Api5, Cricetulus griseus

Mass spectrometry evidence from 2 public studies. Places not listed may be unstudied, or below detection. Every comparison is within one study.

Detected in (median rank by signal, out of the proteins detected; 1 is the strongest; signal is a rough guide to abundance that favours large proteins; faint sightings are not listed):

* CHO-K1 cells  #460 of 730 (1 study)
* CHO cells  #690 of 1100 (1 study)

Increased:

* concentrated feed (hyperosmolality) vs control medium addition, day 6, in CHO DP-12 cells in fed-batch suspension culture, day 6: 1.5x (n=4)

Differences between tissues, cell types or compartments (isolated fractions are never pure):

* small extracellular vesicles vs microvesicles, late death phase, in Cricetulus griseus CHO-K1 cells: quantified only in EV late death (n=2)
* small extracellular vesicles vs soluble host cell protein, late death phase, in Cricetulus griseus CHO-K1 cells: quantified only in EV late death (n=2)